== Phaeodactylum tricornutum atpF (ATP synthase subunit b, chloroplastic) ==

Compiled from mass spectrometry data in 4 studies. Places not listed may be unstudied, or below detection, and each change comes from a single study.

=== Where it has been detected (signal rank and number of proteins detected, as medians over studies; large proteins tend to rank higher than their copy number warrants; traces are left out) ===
cultured cells; no. 400 of 3100 (4 studies, 120 to 780)
cultured cells (Phaeodactylum tricornutum with Rhodophyticola sp.); no. 690 of 4600 (1 study)
cultured cells (Phaeodactylum tricornutum with Marinobacter sp.); no. 840 of 4300 (1 study)

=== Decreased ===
nitrogen starvation (no nitrate) vs nitrogen-rich medium, 7 days [cultured Phaeodactylum tricornutum cells]: 1.8× (n=3)